Title: Syncrip – Heterogeneous nuclear ribonucleoprotein Q, Mus musculus [Q7TMK9] (entries 1 to 266 of 533)

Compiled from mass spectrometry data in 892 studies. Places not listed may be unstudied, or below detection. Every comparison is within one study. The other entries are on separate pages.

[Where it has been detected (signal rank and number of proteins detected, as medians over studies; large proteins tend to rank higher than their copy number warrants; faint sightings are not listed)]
• embryo head  no. 79 of 7400 (1 study)
• forebrain excitatory neurons  no. 71 of 4700 (1 study)
• spermatocytes  no. 100 of 7000 (1 study)
• lung fibroblasts  no. 110 of 7100 (1 study)
• E0771 cells  no. 110 of 6000 (1 study)
• inhibitory forebrain neurons  no. 88 of 3800 (1 study)
• NCU10K cells  no. 96 of 3600 (1 study)
• cortical neurons (Mus musculus with West Nile virus)  no. 120 of 4800 (1 study)
• Hoxb8-FL cells  no. 88 of 2600 (1 study)
• T-cell blasts  no. 110 of 4100 (1 study)
• B16-F10 cells  no. 150 of 7400 (1 study)
• spinal cord stem cell cultures  no. 130 of 4900 (1 study)
• spinal cord neural stem cells  no. 130 of 5400 (1 study)
• activated splenocytes  no. 130 of 5000 (1 study)
• preMegE bone marrow progenitors  no. 120 of 4200 (1 study)
• lymph node T cells  no. 160 of 7000 (1 study)
• preCFU-E bone marrow progenitors  no. 130 of 4400 (1 study)
• bone marrow pro/pre-B cells  no. 130 of 4200 (1 study)
• Ba/F3 cells  no. 140 of 4900 (3 studies, 110 to 210)
• skin fibroblasts  no. 160 of 5400 (1 study)
• CLU177 cells  no. 150 of 4100 (1 study)
• cerebral microvessels  no. 120 of 2300 (1 study)
• cortical cultures (Mus musculus with Human alphaherpesvirus 1)  no. 160 of 4100 (1 study)
• retinal progenitor cells  no. 180 of 4700 (1 study)
• colon epithelium (Mus musculus with Citrobacter rodentium)  no. 210 of 6300 (1 study)
• bEnd.3 cells  no. 190 of 5300 (2 studies, 130 to 250)
• IMG microglial cells  no. 240 of 7700 (2 studies, 200 to 270)
• anterior presomitic mesoderm  no. 240 of 7500 (1 study)
• spermatogonia  no. 210 of 5900 (2 studies, 130 to 290)
• pluripotent stem cells  no. 230 of 7000 (1 study)
• somites  no. 240 of 7500 (1 study)
• LM3 cells  no. 210 of 5800 (1 study)
• KP-1 cells  no. 170 of 3600 (1 study)
• ovary  no. 230 of 6900 (2 studies, 220 to 250)
• Th17 cells  no. 190 of 4600 (2 studies, 150 to 230)
• neuroblastoma tumor  no. 260 of 8200 (2 studies, 190 to 320)
• neocortex  no. 200 of 5100 (1 study)
• embryonic cerebral cortex  no. 230 of 6200 (2 studies, 210 to 240)
• spinal cord macrophages  no. 260 of 8400 (1 study)
• tenocytes  no. 230 of 6200 (1 study)
• CD8+ T cells  no. 230 of 6500 (15 studies, middle half 200 to 290)
• primary myoblasts  no. 210 of 5000 (2 studies, 180 to 230)
• cortical GFP-negative cells  no. 190 of 3900 (2 studies, 170 to 210)
• astrocytes  no. 250 of 6800 (2 studies, 240 to 260)
• blood progenitor cells  no. 270 of 8300 (1 study)
• neural stem cells  no. 180 of 3600 (4 studies, 120 to 230)
• muscle satellite cells  no. 160 of 2700 (1 study)
• dentate gyrus granule cell layer  no. 190 of 3700 (1 study)
• AML cells  no. 230 of 5600 (1 study)
• lung tumor  no. 220 of 5000 (2 studies, 140 to 300)
• Neuro-2a cells  no. 230 of 5200 (4 studies, 100 to 830)
• T cells  no. 230 of 5100 (4 studies, 160 to 420)
• BV-2 cells  no. 250 of 6000 (5 studies, 100 to 740)
• posterior presomitic mesoderm  no. 280 of 7400 (1 study)
• KPK cells  no. 200 of 3700 (1 study)
• pancreatic epithelial cells  no. 240 of 5400 (1 study)
• ML-1 cells  no. 280 of 7000 (1 study)
• cytotoxic T cells  no. 270 of 6600 (5 studies, 180 to 300)
• head  no. 250 of 5800 (1 study)
• C2C12 cells  no. 280 of 7200 (1 study)
• activated T cells  no. 160 of 2300 (1 study)
• activated B cells  no. 300 of 7800 (2 studies, 220 to 380)
• sublingual gland  no. 210 of 3900 (1 study)
• neural retina  no. 270 of 6200 (2 studies, 210 to 330)
• mammary tumor cells  no. 180 of 2800 (2 studies, 140 to 220)
• bone marrow monocytes  no. 220 of 4100 (1 study)
• spleen  no. 270 of 6100 (13 studies, middle half 230 to 460)
• MEF cells  no. 250 of 5100 (1 study)
• B cells  no. 280 of 6000 (3 studies, 220 to 610)
• thymus  no. 320 of 7800 (3 studies, 140 to 410)
• bone marrow inflammatory monocytes  no. 300 of 6700 (1 study)
• small cell lung cancer cells  no. 270 of 5700 (1 study)
• colon (Mus musculus with Citrobacter rodentium)  no. 250 of 4700 (1 study)
• MutuDC cells  no. 300 of 6400 (1 study)
• LLC cells  no. 280 of 5500 (1 study)
• NIH-3T3 cells  no. 250 of 4300 (9 studies, middle half 200 to 280)
• muscle stem cells  no. 290 of 5900 (2 studies, 210 to 380)
• BMA3.1A7 cells  no. 290 of 5500 (1 study)
• C2C12 myoblasts  no. 160 of 1700 (1 study)
• fibroblasts  no. 310 of 6400 (2 studies, 300 to 320)
• submandibular gland  no. 240 of 3900 (1 study)
• pre-B cells  no. 210 of 3000 (2 studies, 82 to 350)
• colon epithelial cells  no. 270 of 4700 (5 studies, 140 to 610)
• forearm bone  no. 320 of 6400 (1 study)
• Th2 cells  no. 340 of 7200 (2 studies, 200 to 470)
• γδT17 cells  no. 310 of 6100 (1 study)
• blood myeloid cells  no. 310 of 6000 (1 study)
• liver endothelial cells  no. 260 of 4100 (1 study)
• embryonic stem cells  no. 290 of 4900 (26 studies, middle half 190 to 330)
• cultured hippocampal neurons  no. 270 of 4400 (1 study)
• pericytes  no. 290 of 5000 (1 study)
• hematopoietic progenitor cells  no. 340 of 6600 (1 study)
• intestinal organoids  no. 280 of 4600 (3 studies, 240 to 300)
• J774A.1 cells  no. 240 of 3200 (2 studies, 200 to 280)
• gastruloids  no. 300 of 5000 (1 study)
• natural killer cells  no. 290 of 4600 (2 studies, 270 to 310)
• RAW264.7 cells (Mus musculus with Streptococcus suis)  no. 230 of 2800 (1 study)
• hippocampal CA pyramidal cell layer  no. 260 of 3800 (1 study)
• Y1 cells  no. 250 of 3400 (1 study)
• B16 cells  no. 330 of 5600 (1 study)
• primary neurons  no. 310 of 5000 (2 studies, 290 to 330)
• hippocampal neurons  no. 380 of 7300 (2 studies, 270 to 490)
• Hoxb8 progenitor cells  no. 310 of 4800 (1 study)
• Pfa1 cells  no. 280 of 4100 (1 study)
• kidney medullary cells  no. 290 of 4200 (1 study)
• iKras PDAC cells  no. 320 of 5100 (1 study)
• immortalized bone marrow-derived macrophages  no. 300 of 4400 (5 studies, 290 to 470)
• cortical neurons  no. 320 of 4900 (9 studies, middle half 250 to 380)
• cardiac outflow tract  no. 360 of 6200 (1 study)
• LSK hematopoietic stem and progenitor cells  no. 180 of 1500 (1 study)
• AML12 cells  no. 290 of 4100 (3 studies, 290 to 400)
• 3T3-L1 adipocytes  no. 250 of 3000 (1 study)
• pelvis  no. 360 of 6100 (1 study)
• osteoclasts  no. 280 of 3400 (1 study)
• blood basophils  no. 290 of 3700 (1 study)
• neural progenitor cells  no. 240 of 2400 (3 studies, 240 to 440)
• embryonic fibroblasts  no. 350 of 4800 (26 studies, middle half 240 to 440)
• forepaw  no. 300 of 3500 (1 study)
• lymph node fibroblastic reticular cells  no. 270 of 2800 (1 study)
• preosteoclasts  no. 390 of 5600 (1 study)
• alveolar macrophages  no. 330 of 4000 (1 study)
• induced regulatory T cells  no. 320 of 3800 (1 study)
• RAW264.7 cells  no. 320 of 3800 (6 studies, 120 to 420)
• macrophages  no. 390 of 5500 (2 studies, 300 to 480)
• paw skin  no. 440 of 6900 (2 studies, 400 to 480)
• pancreas  no. 370 of 4800 (4 studies, 270 to 460)
• hematopoietic stem cells  no. 210 of 1500 (3 studies, 79 to 370)
• back skin  no. 320 of 3600 (1 study)
• blastocyst  no. 340 of 4200 (5 studies, 240 to 400)
• bone marrow stromal cells  no. 150 of 800 (1 study)
• microglia  no. 410 of 5600 (10 studies, middle half 260 to 580)
• calvaria  no. 370 of 4600 (1 study)
• cortical thymic epithelial cells  no. 300 of 2900 (1 study)
• MH22a cells  no. 430 of 6300 (1 study)
• fetal liver HSPCs  no. 340 of 3800 (1 study)
• lens  no. 310 of 3100 (2 studies, 290 to 330)
• glomeruli  no. 550 of 9700 (1 study)
• pancreatic cancer cells  no. 480 of 7100 (1 study)
• TtT/GF cells  no. 250 of 2000 (1 study)
• lung adenocarcinoma cells  no. 430 of 5500 (1 study)
• lineage-negative bone marrow cells  no. 370 of 4000 (1 study)
• hepatoma cells  no. 540 of 8600 (1 study)
• dorsal root ganglion macrophages  no. 250 of 1900 (1 study)
• spleen B cells  no. 450 of 5900 (2 studies, 380 to 530)
• dorsal root ganglion  no. 530 of 7900 (3 studies, 280 to 670)
• Pfa1 embryonic fibroblasts  no. 260 of 1900 (1 study)
• bone marrow neutrophils  no. 370 of 3700 (4 studies, 150 to 650)
• cancer-associated fibroblasts  no. 450 of 5500 (1 study)
• bone marrow  no. 320 of 2600 (5 studies, 300 to 440)
• large intestine  no. 540 of 7300 (1 study)
• prefrontal cortex  no. 470 of 5600 (4 studies, 340 to 2300)
• Paneth cells  no. 430 of 4600 (1 study)
• Paneth cells (Mus musculus with Salmonella enterica)  no. 440 of 4600 (1 study)
• CT26 cells  no. 300 of 2100 (1 study)
• jejunum  no. 440 of 4500 (4 studies, 360 to 720)
• diaphragm  no. 520 of 6100 (1 study)
• pancreatic islets  no. 500 of 5500 (7 studies, 390 to 970)
• lung tumor-derived cells  no. 290 of 1800 (1 study)
• cortical astrocytes  no. 420 of 3900 (2 studies, 230 to 610)
• cone photoreceptors  no. 230 of 1100 (1 study)
• CD4+ T cells  no. 540 of 6100 (9 studies, middle half 420 to 610)
• skin  no. 350 of 2600 (4 studies, 150 to 430)
• podocytes  no. 510 of 5500 (2 studies, 460 to 570)
• activated CD4+ T cells  no. 480 of 4600 (2 studies, 290 to 660)
• type II pneumocytes  no. 280 of 1600 (1 study)
• liver sinusoidal endothelial cells  no. 570 of 6500 (1 study)
• morula  no. 350 of 2400 (4 studies, 220 to 520)
• glomerular endothelial cells  no. 450 of 4000 (1 study)
• splenic CD4+ T cells  no. 300 of 1700 (1 study)
• N9 microglia  no. 580 of 6300 (1 study)
• pancreatic cancer organoids  no. 520 of 5100 (1 study)
• reticulocytes  no. 330 of 2000 (1 study)
• mast cells  no. 590 of 6600 (1 study)
• granulosa cells  no. 420 of 3200 (1 study)
• mini-oocytes  no. 570 of 6000 (1 study)
• adipose tissue  no. 600 of 6500 (1 study)
• small intestine  no. 570 of 6000 (2 studies, 220 to 930)
• leukemia stem cells  no. 580 of 6100 (2 studies, 180 to 980)
• femur  no. 450 of 3700 (2 studies, 320 to 590)
• rod photoreceptors  no. 240 of 1100 (1 study)
• stomach  no. 670 of 7700 (3 studies, 390 to 720)
• cortical cultures  no. 390 of 2700 (2 studies, 210 to 580)
• testis  no. 570 of 5500 (8 studies, middle half 500 to 690)
• intestinal epithelial cells  no. 650 of 7300 (1 study)
• gonadal adipose tissue  no. 620 of 6400 (1 study)
• embryo  no. 570 of 5400 (2 studies, 240 to 890)
• abscess interface (Mus musculus with Staphylococcus aureus)  no. 360 of 2200 (1 study)
• MIN6 cells  no. 590 of 5600 (2 studies, 240 to 930)
• visceral adipose tissue  no. 630 of 6300 (2 studies, 560 to 690)
• intestine  no. 620 of 6000 (4 studies, 460 to 850)
• subcutaneous white adipose tissue  no. 630 of 6100 (3 studies, 600 to 830)
• kidney abscess (Mus musculus with Staphylococcus aureus)  no. 370 of 2100 (1 study)
• epididymal white adipose tissue  no. 570 of 4800 (5 studies, 420 to 960)
• round spermatids  no. 640 of 6100 (2 studies, 370 to 910)
• Renca cells  no. 250 of 920 (1 study)
• bone marrow-derived macrophages  no. 490 of 3600 (13 studies, middle half 320 to 640)
• lung  no. 590 of 5000 (21 studies, middle half 440 to 740)
• trachea  no. 300 of 1300 (1 study)
• calvarial osteoblasts  no. 580 of 4800 (1 study)
• MPC3 cells  no. 420 of 2500 (1 study)
• colon  no. 480 of 3300 (12 studies, middle half 400 to 520)
• forebrain  no. 580 of 4700 (2 studies, 390 to 760)
• hepatocellular carcinoma tumor  no. 280 of 1100 (1 study)
• gonadal white adipocytes  no. 750 of 7600 (1 study)
• left atrium  no. 630 of 5300 (2 studies, 580 to 670)
• right atrium  no. 650 of 5500 (2 studies, 570 to 730)
• lung neutrophils  no. 560 of 4000 (2 studies, 400 to 710)
• GT1-7 cells  no. 540 of 3700 (1 study)
• peritoneal macrophages  no. 740 of 6800 (1 study)
• CGR8 cells  no. 700 of 6000 (1 study)
• naive CD8+ T cells  no. 620 of 4700 (2 studies, 260 to 980)
• bone marrow-derived dendritic cells  no. 480 of 2900 (2 studies, 390 to 580)
• mIMCD-3 cells  no. 640 of 5100 (2 studies, 310 to 970)
• Hoxb8-derived macrophages  no. 650 of 5100 (2 studies, 560 to 750)
• kidney glomerulus  no. 860 of 8800 (1 study)
• mesangial cells  no. 540 of 3500 (1 study)
• colon crypt stem cells  no. 370 of 1600 (1 study)
• cecal submucosal edema  no. 420 of 2100 (1 study)
• reprogrammed hepatocytes  no. 580 of 3800 (1 study)
• Hepa 1-6 cells  no. 740 of 6100 (2 studies, 530 to 950)
• peritoneal exudate cells  no. 650 of 4700 (1 study)
• tail tendon  no. 460 of 2300 (1 study)
• muscle-tendon junction  no. 560 of 3400 (1 study)
• cultured microglia  no. 800 of 7000 (1 study)
• marginal zone B cells  no. 670 of 4900 (1 study)
• splenic marginal zone B cells  no. 680 of 4900 (1 study)
• cortical projection neurons  no. 360 of 1400 (1 study)
• splenic red pulp macrophages  no. 780 of 6400 (1 study)
• C2C12 myotubes  no. 600 of 3700 (4 studies, 350 to 1200)
• small intestine epithelium  no. 640 of 4200 (2 studies, 490 to 800)
• thoracic aorta  no. 890 of 7900 (1 study)
• periodontal ligament  no. 230 of 500 (1 study)
• cortico-hippocampal neurons  no. 630 of 3800 (1 study)
• glomerulus  no. 660 of 4200 (5 studies, 520 to 1700)
• plantaris muscle  no. 180 of 300 (1 study)
• hippocampal slice culture  no. 430 of 1800 (1 study)
• left ventricle  no. 710 of 4700 (6 studies, 310 to 1200)
• right ventricle  no. 730 of 4800 (4 studies, 330 to 1300)
• brainstem  no. 750 of 5000 (2 studies, 510 to 990)
• cerebellum  no. 640 of 3600 (11 studies, middle half 520 to 820)
• Hoxb8-derived neutrophils  no. 660 of 3900 (1 study)
• cecum  no. 690 of 4200 (1 study)
• muscle  no. 630 of 3500 (2 studies, 570 to 690)
• lacrimal gland  no. 410 of 1500 (1 study)
• ventral tegmental area  no. 610 of 3200 (1 study)
• NSC-34 cells  no. 860 of 6300 (1 study)
• distal colon  no. 830 of 6000 (1 study)
• naive CD4+ T cells  no. 640 of 3500 (4 studies, 200 to 1300)
• bone marrow-derived dendritic cells (Mus musculus with Murine coronavirus)  no. 550 of 2600 (1 study)
• aorta  no. 570 of 2800 (6 studies, 260 to 930)
• dentate gyrus  no. 670 of 3800 (2 studies, 310 to 1000)
• 8-cell embryo  no. 530 of 2400 (3 studies, 470 to 880)
• full-grown oocytes  no. 610 of 3200 (2 studies, 540 to 690)
• ear dermis  no. 490 of 2000 (1 study)
• subcutaneous adipose tissue  no. 870 of 6200 (2 studies, 650 to 1100)
• mixed forebrain culture  no. 640 of 3300 (1 study)
• sciatic nerve  no. 830 of 5500 (6 studies, 330 to 1400)
• rectus femoris muscle  no. 590 of 2700 (1 study)
• soleus muscle  no. 750 of 4200 (7 studies, 590 to 1600)
• retina  no. 640 of 3100 (15 studies, middle half 370 to 750)
• alveolar type 2 cells  no. 710 of 3700 (1 study)
• cochlea  no. 420 of 1300 (1 study)
• lung endothelial cells  no. 350 of 900 (1 study)
• dendritic cells  no. 270 of 560 (1 study)
• colon absorptive progenitor cells  no. 480 of 1600 (1 study)
• hippocampus  no. 760 of 4200 (43 studies, middle half 570 to 1100)